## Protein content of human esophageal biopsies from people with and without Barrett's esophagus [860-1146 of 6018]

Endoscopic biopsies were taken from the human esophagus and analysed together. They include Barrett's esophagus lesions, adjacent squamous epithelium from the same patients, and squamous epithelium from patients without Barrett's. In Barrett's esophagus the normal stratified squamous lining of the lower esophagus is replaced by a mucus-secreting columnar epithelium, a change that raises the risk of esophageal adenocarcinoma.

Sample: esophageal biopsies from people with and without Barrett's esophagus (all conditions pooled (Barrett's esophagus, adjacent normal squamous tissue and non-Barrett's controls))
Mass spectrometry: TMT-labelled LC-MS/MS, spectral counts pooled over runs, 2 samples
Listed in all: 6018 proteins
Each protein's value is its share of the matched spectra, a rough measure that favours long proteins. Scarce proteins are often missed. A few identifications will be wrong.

MAOB (Amine oxidase [flavin-containing] B): 270 ppm; ABI1 (Abl interactor 1): 270 ppm; PSMD6 (26S proteasome non-ATPase regulatory subunit 6): 270 ppm; GSTA1 (Glutathione S-transferase A1): 270 ppm; PRXL2A (Peroxiredoxin-like 2A): 270 ppm; EEF1B2 (Elongation factor 1-beta): 270 ppm; DDX46 (Probable ATP-dependent RNA helicase DDX46): 270 ppm; SYNPO2 (Synaptopodin-2): 270 ppm; MYLK (Myosin light chain kinase, smooth muscle): 270 ppm; LGALS3 (Galectin-3): 270 ppm; HDGF (Hepatoma-derived growth factor): 270 ppm; ME1 (NADP-dependent malic enzyme): 270 ppm; HINT1 (Adenosine 5'-monophosphoramidase HINT1): 270 ppm; AKR7A2 (Aflatoxin B1 aldehyde reductase member 2): 270 ppm; HIBCH (3-hydroxyisobutyryl-CoA hydrolase, mitochondrial): 270 ppm; OSBP (Oxysterol-binding protein 1): 270 ppm; ALDH18A1 (Delta-1-pyrroline-5-carboxylate synthase): 270 ppm; EFHD2 (EF-hand domain-containing protein D2): 270 ppm; SF3A1 (Splicing factor 3A subunit 1): 270 ppm; STRAP (Serine-threonine kinase receptor-associated protein): 270 ppm; H1-4 (Histone H1.4): 270 ppm; CAD (Multifunctional protein CAD): 270 ppm; PNP (Purine nucleoside phosphorylase): 270 ppm; BZW1 (eIF5-mimic protein 2): 270 ppm; VTN (Vitronectin): 270 ppm; PPP2R2A (Serine/threonine-protein phosphatase 2A 55 kDa regulatory subunit B alpha isoform): 270 ppm; DDX5 (Probable ATP-dependent RNA helicase DDX5): 260 ppm; SCFD1 (Sec1 family domain-containing protein 1): 260 ppm; ASPH (Aspartyl/asparaginyl beta-hydroxylase): 260 ppm; YWHAH (14-3-3 protein eta): 260 ppm.
HNRNPF (Heterogeneous nuclear ribonucleoprotein F): 260 ppm; CACYBP (Calcyclin-binding protein): 260 ppm; ESD (S-formylglutathione hydrolase): 260 ppm; RAB6A (Ras-related protein Rab-6A): 260 ppm; PSMD5 (26S proteasome non-ATPase regulatory subunit 5): 260 ppm; ARF1 (ADP-ribosylation factor 1): 260 ppm; EIF3H (Eukaryotic translation initiation factor 3 subunit H): 260 ppm; ADH5 (Alcohol dehydrogenase class-3): 260 ppm; PCMT1 (Protein-L-isoaspartate(D-aspartate) O-methyltransferase): 260 ppm; PSAP (Prosaposin): 260 ppm; CRIP2 (Cysteine-rich protein 2): 260 ppm; IL36A (Interleukin-36 alpha): 260 ppm; KRT24 (Keratin, type I cytoskeletal 24): 260 ppm; SCRIB (Protein scribble homolog): 260 ppm; EHD2 (EH domain-containing protein 2): 260 ppm; ROCK2 (Rho-associated protein kinase 2): 260 ppm; PDIA2 (Protein disulfide-isomerase A2): 260 ppm; CUL3 (Cullin-3): 260 ppm; RSL1D1 (Ribosomal L1 domain-containing protein 1): 260 ppm; HSDL2 (Hydroxysteroid dehydrogenase-like protein 2): 260 ppm; CORO1B (Coronin-1B): 260 ppm; GTF2I (General transcription factor II-I): 260 ppm; THRAP3 (Thyroid hormone receptor-associated protein 3): 260 ppm; TMSB10 (Thymosin beta-10): 260 ppm; CD9 (CD9 antigen): 260 ppm; ILK (Scaffold protein ILK): 260 ppm; EDF1 (Endothelial differentiation-related factor 1): 260 ppm; NIT2 (Omega-amidase NIT2): 260 ppm; ALAD (Delta-aminolevulinic acid dehydratase): 260 ppm; PSMA7 (Proteasome subunit alpha type-7): 260 ppm.
RSU1 (Ras suppressor protein 1): 260 ppm; TNS1 (Tensin-1): 250 ppm; FAM120A (Constitutive coactivator of PPAR-gamma-like protein 1): 250 ppm; OPLAH (5-oxoprolinase): 250 ppm; HNRNPUL1 (Heterogeneous nuclear ribonucleoprotein U-like protein 1): 250 ppm; SMC1A (Structural maintenance of chromosomes protein 1A): 250 ppm; QSOX1 (Sulfhydryl oxidase 1): 250 ppm; EPB41L1 (Band 4.1-like protein 1): 250 ppm; STT3A (Dolichyl-diphosphooligosaccharide--protein glycosyltransferase subunit STT3A): 250 ppm; TMEM43 (Transmembrane protein 43): 250 ppm; PRPF19 (Pre-mRNA-processing factor 19): 250 ppm; TMPRSS11B (Transmembrane protease serine 11B): 250 ppm; TMED10 (Transmembrane emp24 domain-containing protein 10): 250 ppm; F2 (Prothrombin): 250 ppm; DDX6 (Probable ATP-dependent RNA helicase DDX6): 250 ppm; COL4A2 (Collagen alpha-2(IV) chain): 250 ppm; RPS16 (Small ribosomal subunit protein uS9): 250 ppm; OLA1 (Obg-like ATPase 1): 250 ppm; TPP2 (Tripeptidyl-peptidase 2): 250 ppm; PCK2 (Phosphoenolpyruvate carboxykinase [GTP], mitochondrial): 250 ppm; NSFL1C (NSFL1 cofactor p47): 250 ppm; HNRNPH3 (Heterogeneous nuclear ribonucleoprotein H3): 250 ppm; NOP56 (Nucleolar protein 56): 250 ppm; SORD (Sorbitol dehydrogenase): 250 ppm; DKC1 (H/ACA ribonucleoprotein complex subunit DKC1): 250 ppm; NUDC (Nuclear migration protein nudC): 250 ppm; TKFC (Triokinase/FMN cyclase): 250 ppm; PSMD13 (26S proteasome non-ATPase regulatory subunit 13): 250 ppm; APOOL (MICOS complex subunit MIC27): 250 ppm; HLA-B (HLA class I histocompatibility antigen, B alpha chain): 250 ppm.
MIA3 (Transport and Golgi organization protein 1 homolog): 250 ppm; TOP2B (DNA topoisomerase 2-beta): 250 ppm; GBF1 (Golgi-specific brefeldin A-resistance guanine nucleotide exchange factor 1): 250 ppm; APPL1 (DCC-interacting protein 13-alpha): 250 ppm; SEPTIN2 (Septin-2): 250 ppm; COTL1 (Coactosin-like protein): 250 ppm; SBDS (Ribosome maturation protein SBDS): 250 ppm; PRDX3 (Thioredoxin-dependent peroxide reductase, mitochondrial): 250 ppm; ORM2 (Alpha-1-acid glycoprotein 2): 250 ppm; DDT (D-dopachrome decarboxylase): 250 ppm; GDI1 (Rab GDP dissociation inhibitor alpha): 250 ppm; NDUFA5 (NADH dehydrogenase [ubiquinone] 1 alpha subcomplex subunit 5): 250 ppm; MX1 (Interferon-induced GTP-binding protein Mx1): 250 ppm; ITIH2 (Inter-alpha-trypsin inhibitor heavy chain H2): 240 ppm; RAB11FIP1 (Rab11 family-interacting protein 1): 240 ppm; SLC12A2 (Solute carrier family 12 member 2): 240 ppm; ADD1 (Alpha-adducin): 240 ppm; SPRR1B (Cornifin-B): 240 ppm; APEX1 (DNA repair nuclease/redox regulator APEX1): 240 ppm; STAT3 (Signal transducer and activator of transcription 3): 240 ppm; PPP2CB (Serine/threonine-protein phosphatase 2A catalytic subunit beta isoform): 240 ppm; SLC25A11 (Mitochondrial 2-oxoglutarate/malate carrier protein): 240 ppm; PAK2 (Serine/threonine-protein kinase PAK 2): 240 ppm; CHCHD3 (MICOS complex subunit MIC19): 240 ppm; TWF1 (Twinfilin-1): 240 ppm; BPIFB1 (BPI fold-containing family B member 1): 240 ppm; IL18 (Interleukin-18): 240 ppm; TYMP (Thymidine phosphorylase): 240 ppm; CKM (Creatine kinase M-type): 240 ppm; ETHE1 (Persulfide dioxygenase ETHE1, mitochondrial): 240 ppm.
HEBP2 (Heme-binding protein 2): 240 ppm; GLO1 (Lactoylglutathione lyase): 240 ppm; RPL22 (Large ribosomal subunit protein eL22): 240 ppm; ERH (Enhancer of rudimentary homolog): 240 ppm; TBCA (Tubulin-specific chaperone A): 240 ppm; SOD2 (Superoxide dismutase [Mn], mitochondrial): 240 ppm; PRRC2C (Protein PRRC2C): 240 ppm; CSK (Tyrosine-protein kinase CSK): 240 ppm; ACSL1 (Long-chain-fatty-acid--CoA ligase 1): 240 ppm; BCLAF1 (Bcl-2-associated transcription factor 1): 240 ppm; CNN2 (Calponin-2): 240 ppm; ACAD9 (Complex I assembly factor ACAD9, mitochondrial): 240 ppm; SET (Protein SET): 240 ppm; CAB39 (Calcium-binding protein 39): 240 ppm; RAB18 (Ras-related protein Rab-18): 240 ppm; PRKCD (Protein kinase C delta type): 230 ppm; HMGCS1 (Hydroxymethylglutaryl-CoA synthase, cytoplasmic): 230 ppm; SLC27A4 (Long-chain fatty acid transport protein 4): 230 ppm; YBX1 (Y-box-binding protein 1): 230 ppm; TMPRSS11E (Transmembrane protease serine 11E): 230 ppm; ERLIN2 (Erlin-2): 230 ppm; PPA2 (Inorganic pyrophosphatase 2, mitochondrial): 230 ppm; LGALS3BP (Galectin-3-binding protein): 230 ppm; ILF2 (Interleukin enhancer-binding factor 2): 230 ppm; XPNPEP1 (Xaa-Pro aminopeptidase 1): 230 ppm; PLCD1 (1-phosphatidylinositol 4,5-bisphosphate phosphodiesterase delta-1): 230 ppm; RBBP4 (Histone-binding protein RBBP4): 230 ppm; HSD17B12 (Very-long-chain 3-oxoacyl-CoA reductase): 230 ppm; MOGS (Mannosyl-oligosaccharide glucosidase): 230 ppm; ATP1B1 (Sodium/potassium-transporting ATPase subunit beta-1): 230 ppm.
GPX2 (Glutathione peroxidase 2): 230 ppm; DIP2B (Disco-interacting protein 2 homolog B): 230 ppm; ENDOU (Uridylate-specific endoribonuclease): 230 ppm; AIMP1 (Aminoacyl tRNA synthase complex-interacting multifunctional protein 1): 230 ppm; LGALS4 (Galectin-4): 230 ppm; PSMA3 (Proteasome subunit alpha type-3): 230 ppm; DGLUCY (D-glutamate cyclase, mitochondrial): 230 ppm; RAP1B (Ras-related protein Rap-1b): 230 ppm; TUBB6 (Tubulin beta-6 chain): 230 ppm; EIF3F (Eukaryotic translation initiation factor 3 subunit F): 230 ppm; SNRNP70 (U1 small nuclear ribonucleoprotein 70 kDa): 230 ppm; FKBP3 (Peptidyl-prolyl cis-trans isomerase FKBP3): 230 ppm; RPS25 (Small ribosomal subunit protein eS25): 230 ppm; GNB1 (Guanine nucleotide-binding protein G(I)/G(S)/G(T) subunit beta-1): 230 ppm; ZC3HAV1 (Zinc finger CCCH-type antiviral protein 1): 230 ppm; ATAD3A (ATPase family AAA domain-containing protein 3A): 230 ppm; EIF3I (Eukaryotic translation initiation factor 3 subunit I): 230 ppm; DCXR (L-xylulose reductase): 230 ppm; RAB5C (Ras-related protein Rab-5C): 230 ppm; ARPC4 (Actin-related protein 2/3 complex subunit 4): 230 ppm; BTF3 (Transcription factor BTF3): 230 ppm; MTPN (Myotrophin): 230 ppm; PRMT1 (Protein arginine N-methyltransferase 1): 230 ppm; TRIP10 (Cdc42-interacting protein 4): 230 ppm; CSRP1 (Cysteine and glycine-rich protein 1): 230 ppm; SORBS1 (Sorbin and SH3 domain-containing protein 1): 230 ppm; PRDX4 (Peroxiredoxin-4): 230 ppm; KRT2 (Keratin, type II cytoskeletal 2 epidermal): 220 ppm; UBAP2L (Ubiquitin-associated protein 2-like): 220 ppm; KRT80 (Keratin, type II cytoskeletal 80): 220 ppm.
NDUFS3 (NADH dehydrogenase [ubiquinone] iron-sulfur protein 3, mitochondrial): 220 ppm; EML2 (Echinoderm microtubule-associated protein-like 2): 220 ppm; GFM1 (Elongation factor G, mitochondrial): 220 ppm; PI3 (Elafin): 220 ppm; COX6C (Cytochrome c oxidase subunit 6C): 220 ppm; GRHPR (Glyoxylate reductase/hydroxypyruvate reductase): 220 ppm; AKR1B1 (Aldo-keto reductase family 1 member B1): 220 ppm; NDUFS8 (NADH dehydrogenase [ubiquinone] iron-sulfur protein 8, mitochondrial): 220 ppm; ASS1 (Argininosuccinate synthase): 220 ppm; DPYSL3 (Dihydropyrimidinase-related protein 3): 220 ppm; CNPY2 (Protein canopy homolog 2): 220 ppm; CKAP5 (Cytoskeleton-associated protein 5): 220 ppm; HECTD1 (E3 ubiquitin-protein ligase HECTD1): 220 ppm; LYPD3 (Ly6/PLAUR domain-containing protein 3): 220 ppm; HK2 (Hexokinase-2): 220 ppm; LTF (Lactotransferrin): 220 ppm; DSG2 (Desmoglein-2): 220 ppm; GALE (UDP-glucose 4-epimerase): 220 ppm; DNAJC3 (DnaJ homolog subfamily C member 3): 220 ppm; COX5A (Cytochrome c oxidase subunit 5A, mitochondrial): 220 ppm; MCCC1 (Methylcrotonoyl-CoA carboxylase subunit alpha, mitochondrial): 220 ppm; AK1 (Adenylate kinase isoenzyme 1): 220 ppm; BCAT2 (Branched-chain-amino-acid aminotransferase, mitochondrial): 220 ppm; SF3A3 (Splicing factor 3A subunit 3): 220 ppm; ENSA (Alpha-endosulfine): 220 ppm; PYM1 (Partner of Y14 and mago): 220 ppm; S100A7 (Protein S100-A7): 220 ppm; CPT1A (Carnitine O-palmitoyltransferase 1, liver isoform): 220 ppm; GALNT7 (N-acetylgalactosaminyltransferase 7): 220 ppm; EIF5 (Eukaryotic translation initiation factor 5): 220 ppm.
UBA6 (Ubiquitin-like modifier-activating enzyme 6): 220 ppm; TPD52 (Tumor protein D52): 220 ppm; ATXN2L (Ataxin-2-like protein): 220 ppm; MAB21L4 (Protein mab-21-like 4): 220 ppm; MTDH (Protein LYRIC): 220 ppm; METAP1 (Methionine aminopeptidase 1): 220 ppm; U2SURP (U2 snRNP-associated SURP motif-containing protein): 220 ppm; COPS2 (COP9 signalosome complex subunit 2): 220 ppm; PITRM1 (Presequence protease, mitochondrial): 210 ppm; ITPR2 (Inositol 1,4,5-trisphosphate-gated calcium channel ITPR2): 210 ppm; STXBP2 (Syntaxin-binding protein 2): 210 ppm; DNM1L (Dynamin-1-like protein): 210 ppm; AHCYL2 (Adenosylhomocysteinase 3): 210 ppm; SSRP1 (FACT complex subunit SSRP1): 210 ppm; NDUFV2 (NADH dehydrogenase [ubiquinone] flavoprotein 2, mitochondrial): 210 ppm; RPS6KA1 (Ribosomal protein S6 kinase alpha-1): 210 ppm; SULT2B1 (Sulfotransferase 2B1): 210 ppm; SKP1 (S-phase kinase-associated protein 1): 210 ppm; CMBL (Carboxymethylenebutenolidase homolog): 210 ppm; RPL38 (Large ribosomal subunit protein eL38): 210 ppm; MUC5B (Mucin-5B): 210 ppm; SRRM2 (Serine/arginine repetitive matrix protein 2): 210 ppm; SEC16A (Protein transport protein Sec16A): 210 ppm; LRRFIP1 (Leucine-rich repeat flightless-interacting protein 1): 210 ppm; APEH (Acylamino-acid-releasing enzyme): 210 ppm; SACM1L (Phosphatidylinositol-3-phosphatase SAC1): 210 ppm; TECR (Very-long-chain enoyl-CoA reductase): 210 ppm; MTAP (S-methyl-5'-thioadenosine phosphorylase): 210 ppm; RPL11 (Large ribosomal subunit protein uL5): 210 ppm; AOC3 (Amine oxidase [copper-containing] 3): 210 ppm.
CCDC47 (PAT complex subunit CCDC47): 210 ppm; ARF6 (ADP-ribosylation factor 6): 210 ppm; GGCT (Gamma-glutamylcyclotransferase): 210 ppm; ACAA1 (3-ketoacyl-CoA thiolase, peroxisomal): 210 ppm; GLTP (Glycolipid transfer protein): 210 ppm; LCN2 (Neutrophil gelatinase-associated lipocalin): 210 ppm; ARL8B (ADP-ribosylation factor-like protein 8B): 210 ppm; ACACA (Acetyl-CoA carboxylase 1): 210 ppm; ESYT1 (Extended synaptotagmin-1): 210 ppm; GAK (Cyclin-G-associated kinase): 210 ppm; NOP58 (Nucleolar protein 58): 210 ppm; ATP6V1B2 (V-type proton ATPase subunit B, brain isoform): 210 ppm; FUBP3 (Far upstream element-binding protein 3): 210 ppm; HGS (Hepatocyte growth factor-regulated tyrosine kinase substrate): 210 ppm; SERPINA3 (Alpha-1-antichymotrypsin): 210 ppm; CRYZ (Quinone oxidoreductase): 210 ppm; ALOX12 (Polyunsaturated fatty acid lipoxygenase ALOX12): 210 ppm; LMAN1 (Protein ERGIC-53): 210 ppm; OGN (Mimecan): 210 ppm; UCHL3 (Ubiquitin carboxyl-terminal hydrolase isozyme L3): 210 ppm; SULT1C2 (Sulfotransferase 1C2): 210 ppm; GRB2 (Growth factor receptor-bound protein 2): 210 ppm; IST1 (IST1 homolog): 210 ppm; LRP1 (Prolow-density lipoprotein receptor-related protein 1): 210 ppm; TNC (Tenascin): 210 ppm; TCOF1 (Treacle protein): 210 ppm; ANK3 (Ankyrin-3): 200 ppm; ACSS1 (Acetyl-coenzyme A synthetase 2-like, mitochondrial): 200 ppm; LRRC47 (Leucine-rich repeat-containing protein 47): 200 ppm; SLC4A2 (Anion exchange protein 2): 200 ppm.
TST (Thiosulfate sulfurtransferase): 200 ppm; MUC21 (Mucin-21): 200 ppm; RPL36A (Large ribosomal subunit protein eL42): 200 ppm; RPS21 (Small ribosomal subunit protein eS21): 200 ppm; SEC23IP (SEC23-interacting protein): 200 ppm; RBM14 (RNA-binding protein 14): 200 ppm; NT5C2 (Cytosolic purine 5'-nucleotidase): 200 ppm; SH3GLB2 (Endophilin-B2): 200 ppm; API5 (Apoptosis inhibitor 5): 200 ppm; VAT1 (Synaptic vesicle membrane protein VAT-1 homolog): 200 ppm; MT-CO2 (Cytochrome c oxidase subunit 2): 200 ppm; GCLC (Glutamate--cysteine ligase catalytic subunit): 200 ppm; BLMH (Bleomycin hydrolase): 200 ppm; SARNP (SAP domain-containing ribonucleoprotein): 200 ppm; PSMB3 (Proteasome subunit beta type-3): 200 ppm; SULT1A3 (Sulfotransferase 1A3): 200 ppm; TOP1 (DNA topoisomerase 1): 200 ppm.